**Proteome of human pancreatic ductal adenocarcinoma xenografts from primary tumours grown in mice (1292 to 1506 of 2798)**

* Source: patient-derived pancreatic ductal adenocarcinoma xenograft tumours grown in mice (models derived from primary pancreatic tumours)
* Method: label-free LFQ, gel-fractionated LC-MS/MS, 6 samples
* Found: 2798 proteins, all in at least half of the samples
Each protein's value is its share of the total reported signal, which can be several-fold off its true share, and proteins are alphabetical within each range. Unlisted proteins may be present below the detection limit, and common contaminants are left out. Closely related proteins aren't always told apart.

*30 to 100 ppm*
gene,protein id,description,matched species
ABHD12,Q8N2K0,Lysophosphatidylserine lipase ABHD12,Homo sapiens
Acaa2,Q8BWT1,"3-ketoacyl-CoA thiolase, mitochondrial",Mus musculus
ACADM,P11310,"Medium-chain specific acyl-CoA dehydrogenase, mitochondrial",Homo sapiens
Acat1,Q8QZT1,"Acetyl-CoA acetyltransferase, mitochondrial",Mus musculus
ACAT2,Q9BWD1,"Acetyl-CoA acetyltransferase, cytosolic",Homo sapiens
ACBD3,Q9H3P7,Golgi resident protein GCP60,Homo sapiens
ACIN1,Q9UKV3,Apoptotic chromatin condensation inducer in the nucleus,Homo sapiens
ACOT13,Q9NPJ3,Acyl-coenzyme A thioesterase 13,Homo sapiens
ACOT7,O00154,Cytosolic acyl coenzyme A thioester hydrolase,Homo sapiens
ACSL3,O95573,Fatty acid CoA ligase Acsl3,Homo sapiens
ACYP1,P07311,Acylphosphatase-1,Homo sapiens
ADAM10,O14672,Disintegrin and metalloproteinase domain-containing protein 10,Homo sapiens
ADAR,P55265,Double-stranded RNA-specific adenosine deaminase,Homo sapiens
ADK,P55263,Adenosine kinase,Homo sapiens
AIMP2,Q13155,Aminoacyl tRNA synthase complex-interacting multifunctional protein 2,Homo sapiens
AIP,O00170,AH receptor-interacting protein,Homo sapiens
ALDH1B1,P30837,"Aldehyde dehydrogenase X, mitochondrial",Homo sapiens
ALDH6A1,Q02252,"Methylmalonate-semialdehyde/malonate-semialdehyde dehydrogenase [acylating], mitochondrial",Homo sapiens
Anp32b,Q9EST5,Acidic leucine-rich nuclear phosphoprotein 32 family member B,Mus musculus
APEH,P13798,Acylamino-acid-releasing enzyme,Homo sapiens
APIP,Q96GX9,Methylthioribulose-1-phosphate dehydratase,Homo sapiens
ARFGEF1,Q9Y6D6,Brefeldin A-inhibited guanine nucleotide-exchange protein 1,Homo sapiens
ARHGEF1,Q92888,Rho guanine nucleotide exchange factor 1,Homo sapiens
Arl6ip5,Q8R5J9,PRA1 family protein 3,Mus musculus
ARL8A,Q96BM9,ADP-ribosylation factor-like protein 8A,Homo sapiens
ARPC3,O15145,Actin-related protein 2/3 complex subunit 3,Homo sapiens
Asah1,Q9WV54,Acid ceramidase,Mus musculus
Atic,Q9CWJ9,Bifunctional purine biosynthesis protein ATIC,Mus musculus
Atp5if1,O35143,"ATPase inhibitor, mitochondrial",Mus musculus
BLVRA,P53004,Biliverdin reductase A,Homo sapiens
Bpgm,P15327,Bisphosphoglycerate mutase,Mus musculus
BRI3BP,Q8WY22,BRI3-binding protein,Homo sapiens
C9,P06683,Complement component C9,Mus musculus
Ca1,P13634,Carbonic anhydrase 1,Mus musculus
CA13,Q8N1Q1,Carbonic anhydrase 13,Homo sapiens
Capn2,O08529,Calpain-2 catalytic subunit,Mus musculus
CD9,P21926,CD9 antigen,Homo sapiens
Ces1/Ces1f/Ces1e,Q8VCC2,Liver carboxylesterase 1,Mus musculus
CHCHD6,Q9BRQ6,MICOS complex subunit MIC25,Homo sapiens
CMAS,Q8NFW8,N-acylneuraminate cytidylyltransferase,Homo sapiens
CNPY2,Q9Y2B0,Protein canopy homolog 2,Homo sapiens
COASY,Q13057,Bifunctional coenzyme A synthase,Homo sapiens
COPS4,Q9BT78,COP9 signalosome complex subunit 4,Homo sapiens
COPS6,Q7L5N1,COP9 signalosome complex subunit 6,Homo sapiens
Cst3,P21460,Cystatin-C,Mus musculus
CTBP1,Q13363,C-terminal-binding protein 1,Homo sapiens
CTPS1,P17812,CTP synthase 1,Homo sapiens
Cyb5a,P56395,Cytochrome b5,Mus musculus
Cyb5b,Q9CQX2,Cytochrome b5 type B,Mus musculus
Cyc1,Q9D0M3,"Cytochrome c1, heme protein, mitochondrial",Mus musculus
DBN1,Q16643,Drebrin,Homo sapiens
DCPS,Q96C86,m7GpppX diphosphatase,Homo sapiens
Decr1,Q9CQ62,"2,4-dienoyl-CoA reductase [(3E)-enoyl-CoA-producing], mitochondrial",Mus musculus
DEK,P35659,Protein DEK,Homo sapiens
DLG1,Q12959,Disks large homolog 1,Homo sapiens
DNAJC13,O75165,DnaJ homolog subfamily C member 13,Homo sapiens
Dusp3,Q9D7X3,Dual specificity protein phosphatase 3,Mus musculus
Dynlt1,P51807,Dynein light chain Tctex-type 1,Mus musculus
DYNLT3,P51808,Dynein light chain Tctex-type 3,Homo sapiens
EEA1,Q15075,Early endosome antigen 1,Homo sapiens
Eef1g,Q9D8N0,Elongation factor 1-gamma,Mus musculus
EGFR,P00533,Epidermal growth factor receptor,Homo sapiens
EIF2AK2,P19525,"Interferon-induced, double-stranded RNA-activated protein kinase",Homo sapiens
EIF3H,O15372,Eukaryotic translation initiation factor 3 subunit H,Homo sapiens
EIF5B,O60841,Eukaryotic translation initiation factor 5B,Homo sapiens
EMC7,Q9NPA0,Endoplasmic reticulum membrane protein complex subunit 7,Homo sapiens
ERG28,Q9UKR5,Ergosterol biosynthetic protein 28 homolog,Homo sapiens
Esyt1,Q3U7R1,Extended synaptotagmin-1,Mus musculus
Esyt2,Q3TZZ7,Extended synaptotagmin-2,Mus musculus
F12,Q80YC5,Coagulation factor XII,Mus musculus
FAHD1,Q6P587,"Oxaloacetate tautomerase FAHD1, mitochondrial",Homo sapiens
FDXR,P22570,"NADPH:adrenodoxin oxidoreductase, mitochondrial",Homo sapiens
FERMT3,Q86UX7,Fermitin family homolog 3,Homo sapiens
Fscn1,Q61553,Fascin,Mus musculus
GALNT7,Q86SF2,N-acetylgalactosaminyltransferase 7,Homo sapiens
GAR1,Q9NY12,H/ACA ribonucleoprotein complex subunit 1,Homo sapiens
Glod4,Q9CPV4,Glyoxalase domain-containing protein 4,Mus musculus
GLRX3,O76003,Glutaredoxin-3,Homo sapiens
Golim4,Q8BXA1,Golgi integral membrane protein 4,Mus musculus
GOSR1,O95249,Golgi SNAP receptor complex member 1,Homo sapiens
Hadha,Q8BMS1,"Trifunctional enzyme subunit alpha, mitochondrial",Mus musculus
Hadhb,Q99JY0,"Trifunctional enzyme subunit beta, mitochondrial",Mus musculus
HIBCH,Q6NVY1,"3-hydroxyisobutyryl-CoA hydrolase, mitochondrial",Homo sapiens
HKDC1,Q2TB90,Hexokinase HKDC1,Homo sapiens
HLA-B,P01889,"HLA class I histocompatibility antigen, B alpha chain",Homo sapiens
HMGCL,P35914,"Hydroxymethylglutaryl-CoA lyase, mitochondrial",Homo sapiens
HNMT,P50135,Histamine N-methyltransferase,Homo sapiens
Hnrnph2,P70333,Heterogeneous nuclear ribonucleoprotein H2,Mus musculus
Hsd17b10,O08756,3-hydroxyacyl-CoA dehydrogenase type-2,Mus musculus
Hsd17b12,O70503,Very-long-chain 3-oxoacyl-CoA reductase,Mus musculus
IAH1,Q2TAA2,Isoamyl acetate-hydrolyzing esterase 1 homolog,Homo sapiens
IDE,P14735,Insulin-degrading enzyme,Homo sapiens
IDH3B,O43837,"Isocitrate dehydrogenase [NAD] subunit beta, mitochondrial",Homo sapiens
IFI16/PYHIN1,Q16666,Gamma-interferon-inducible protein 16,Homo sapiens
ILVBL,A1L0T0,2-hydroxyacyl-CoA lyase 2,Homo sapiens
ITGAM/ITGAD,P11215,Integrin alpha-M,Homo sapiens
ITGAV,P06756,Integrin alpha-V,Homo sapiens
Itgb1,P09055,Integrin beta-1,Mus musculus
JPT2,Q9H910,Jupiter microtubule associated homolog 2,Homo sapiens
Lamb1,P02469,Laminin subunit beta-1,Mus musculus
LARS1,Q9P2J5,"Leucine--tRNA ligase, cytoplasmic",Homo sapiens
Lasp1,Q61792,LIM and SH3 domain protein 1,Mus musculus
Lcn2,P11672,Neutrophil gelatinase-associated lipocalin,Mus musculus
LCP1,P13796,Plastin-2,Homo sapiens
LDHB,P07195,L-lactate dehydrogenase B chain,Homo sapiens
Lgals9,O08573,Galectin-9,Mus musculus
Lgmn,O89017,Legumain,Mus musculus
Lman1,Q9D0F3,Protein ERGIC-53,Mus musculus
LMAN2,Q12907,Vesicular integral-membrane protein VIP36,Homo sapiens
Lmnb1,P14733,Lamin-B1,Mus musculus
LSM4,Q9Y4Z0,U6 snRNA-associated Sm-like protein LSm4,Homo sapiens
Ltf,P08071,Lactotransferrin,Mus musculus
LXN,Q9BS40,Latexin,Homo sapiens
M6PR,P20645,Cation-dependent mannose-6-phosphate receptor,Homo sapiens
MACROD1,Q9BQ69,ADP-ribose glycohydrolase MACROD1,Homo sapiens
MAGT1,Q9H0U3,Dolichyl-diphosphooligosaccharide--protein glycosyltransferase subunit MAGT1,Homo sapiens
MARCKS,P29966,Myristoylated alanine-rich C-kinase substrate,Homo sapiens
MCCC2,Q9HCC0,"Methylcrotonoyl-CoA carboxylase beta chain, mitochondrial",Homo sapiens
MGST2,Q99735,Microsomal glutathione S-transferase 2,Homo sapiens
MIX23,Q4VC31,Protein MIX23,Homo sapiens
MMGT1,Q8N4V1,ER membrane protein complex subunit 5,Homo sapiens
MOGS,Q13724,Mannosyl-oligosaccharide glucosidase,Homo sapiens
MRPL41,Q8IXM3,Large ribosomal subunit protein mL41,Homo sapiens
MRPL46,Q9H2W6,Large ribosomal subunit protein mL46,Homo sapiens
MRPS6,P82932,Small ribosomal subunit protein bS6m,Homo sapiens
MT-ATP8,P03928,ATP synthase F(0) complex subunit 8,Homo sapiens
Mup2/Mup18/Mup1/…,P11589,Major urinary protein 2,Mus musculus
MYG1,Q9HB07,MYG1 exonuclease,Homo sapiens
Myl12a,Q6ZWQ9,"Myosin, light chain 12A, regulatory, non-sarcomeric",Mus musculus
NAGK,Q9UJ70,N-acetyl-D-glucosamine kinase,Homo sapiens
Naxe,Q8K4Z3,NAD(P)H-hydrate epimerase,Mus musculus
NDUFA11,Q86Y39,NADH dehydrogenase [ubiquinone] 1 alpha subcomplex subunit 11,Homo sapiens
Ndufa2,Q9CQ75,NADH dehydrogenase [ubiquinone] 1 alpha subcomplex subunit 2,Mus musculus
NDUFB1,O75438,NADH dehydrogenase [ubiquinone] 1 beta subcomplex subunit 1,Homo sapiens
NDUFB11,Q9NX14,"NADH dehydrogenase [ubiquinone] 1 beta subcomplex subunit 11, mitochondrial",Homo sapiens
NDUFB8,O95169,"NADH dehydrogenase [ubiquinone] 1 beta subcomplex subunit 8, mitochondrial",Homo sapiens
NDUFS2,O75306,"NADH dehydrogenase [ubiquinone] iron-sulfur protein 2, mitochondrial",Homo sapiens
Necap2,Q9D1J1,Adaptin ear-binding coat-associated protein 2,Mus musculus
Nmt1,O70310,Glycylpeptide N-tetradecanoyltransferase 1,Mus musculus
NOMO2/NOMO3,Q5JPE7,BOS complex subunit NOMO2,Homo sapiens
Ogdh,Q60597,2-oxoglutarate dehydrogenase complex component E1,Mus musculus
OPLAH,O14841,5-oxoprolinase,Homo sapiens
PAPSS1,O43252,Bifunctional 3'-phosphoadenosine 5'-phosphosulfate synthase 1,Homo sapiens
Pdcd6ip,Q9WU78,Programmed cell death 6-interacting protein,Mus musculus
PDZK1IP1,Q13113,PDZK1-interacting protein 1,Homo sapiens
PKP2,Q99959,Plakophilin-2,Homo sapiens
PLBD1,Q6P4A8,Phospholipase B-like 1,Homo sapiens
Pld3,O35405,5'-3' exonuclease PLD3,Mus musculus
PLSCR1,O15162,Phospholipid scramblase 1,Homo sapiens
PMPCA,Q10713,Mitochondrial-processing peptidase subunit alpha,Homo sapiens
PNPT1,Q8TCS8,"Polyribonucleotide nucleotidyltransferase 1, mitochondrial",Homo sapiens
PPP5C,P53041,Serine/threonine-protein phosphatase 5,Homo sapiens
Prdx4,O08807,Peroxiredoxin-4,Mus musculus
Prkcsh,O08795,Glucosidase 2 subunit beta,Mus musculus
PRRC2C,Q9Y520,Protein PRRC2C,Homo sapiens
PRXL2A,Q9BRX8,Peroxiredoxin-like 2A,Homo sapiens
PSMB10,P40306,Proteasome subunit beta type-10,Homo sapiens
PSMB7,Q99436,Proteasome subunit beta type-7,Homo sapiens
PSMF1,Q92530,Proteasome inhibitor PI31 subunit,Homo sapiens
PTPN1,P18031,Tyrosine-protein phosphatase non-receptor type 1,Homo sapiens
Pycard,Q9EPB4,Apoptosis-associated speck-like protein containing a CARD,Mus musculus
PYCR1,P32322,"Pyrroline-5-carboxylate reductase 1, mitochondrial",Homo sapiens
QSOX1,O00391,Sulfhydryl oxidase 1,Homo sapiens
Rab1b,Q9D1G1,Ras-related protein Rab-1B,Mus musculus
RAB32,Q13637,Ras-related protein Rab-32,Homo sapiens
RAB4B,P61018,Ras-related protein Rab-4B,Homo sapiens
Rab5a,Q9CQD1,Ras-related protein Rab-5A,Mus musculus
RANBP2/RGPD4,P49792,E3 SUMO-protein ligase RanBP2,Homo sapiens
RANGAP1,P46060,Ran GTPase-activating protein 1,Homo sapiens
REXO2,Q9Y3B8,"Oligoribonuclease, mitochondrial",Homo sapiens
Rpl29,P47915,Large ribosomal subunit protein eL29,Mus musculus
Rpl7,P14148,Large ribosomal subunit protein uL30,Mus musculus
SAFB,Q15424,Scaffold attachment factor B1,Homo sapiens
SCRN1,Q12765,Secernin-1,Homo sapiens
SDCBP2,Q9H190,Syntenin-2,Homo sapiens
SDF2,Q99470,Stromal cell-derived factor 2,Homo sapiens
Sdha,Q8K2B3,"Succinate dehydrogenase [ubiquinone] flavoprotein subunit, mitochondrial",Mus musculus
SEC23B,Q15437,Protein transport protein Sec23B,Homo sapiens
Sec24d,Q6NXL1,Protein Sec24d,Mus musculus
SEC31A,O94979,Protein transport protein Sec31A,Homo sapiens
SELENOH,Q8IZQ5,Selenoprotein H,Homo sapiens
Serpina3n/Serpina3a,Q91WP6,Serine protease inhibitor A3N,Mus musculus
Serpinb1a/Serpinb1c/Serpinb1b,Q9D154,Leukocyte elastase inhibitor A,Mus musculus
SERPINB9,P50453,Serpin B9,Homo sapiens
Serpind1,P49182,Heparin cofactor 2,Mus musculus
Sfxn3,Q91V61,Sideroflexin-3,Mus musculus
Sh3gl1,Q62419,Endophilin-A2,Mus musculus
SLK,Q9H2G2,STE20-like serine/threonine-protein kinase,Homo sapiens
Sod3,O09164,Extracellular superoxide dismutase [Cu-Zn],Mus musculus
Sptan1,P16546,"Spectrin alpha chain, non-erythrocytic 1",Mus musculus
SPTLC1,O15269,Serine palmitoyltransferase 1,Homo sapiens
SQSTM1,Q13501,Sequestosome-1,Homo sapiens
Srm,Q64674,Spermidine synthase,Mus musculus
SRPRB,Q9Y5M8,Signal recognition particle receptor subunit beta,Homo sapiens
SRRM2,Q9UQ35,Serine/arginine repetitive matrix protein 2,Homo sapiens
SRSF6,Q13247,Serine/arginine-rich splicing factor 6,Homo sapiens
STOML2,Q9UJZ1,"Stomatin-like protein 2, mitochondrial",Homo sapiens
STT3B,Q8TCJ2,Dolichyl-diphosphooligosaccharide--protein glycosyltransferase subunit STT3B,Homo sapiens
STXBP2,Q15833,Syntaxin-binding protein 2,Homo sapiens
SUCLG1,P53597,"Succinate--CoA ligase [ADP/GDP-forming] subunit alpha, mitochondrial",Homo sapiens
SUGT1,Q9Y2Z0,Protein SGT1 homolog,Homo sapiens
SULT1B1,O43704,Sulfotransferase 1B1,Homo sapiens
SYNE2,Q8WXH0,Nesprin-2,Homo sapiens
TFF1,P04155,Trefoil factor 1,Homo sapiens
TFF2,Q03403,Trefoil factor 2,Homo sapiens
TJP1,Q07157,Tight junction protein 1,Homo sapiens
TP53I3,Q53FA7,Quinone oxidoreductase PIG3,Homo sapiens
TPMT,P51580,Thiopurine S-methyltransferase,Homo sapiens
TPP2,P29144,Tripeptidyl-peptidase 2,Homo sapiens
TRAPPC3,O43617,Trafficking protein particle complex subunit 3,Homo sapiens
TSFM,P43897,"Elongation factor Ts, mitochondrial",Homo sapiens
TSG101,Q99816,Tumor susceptibility gene 101 protein,Homo sapiens
Uggt1,Q6P5E4,UDP-glucose:glycoprotein glucosyltransferase 1,Mus musculus
VMA21,Q3ZAQ7,Vacuolar ATPase assembly integral membrane protein VMA21,Homo sapiens
Ywhaq,P68254,14-3-3 protein theta,Mus musculus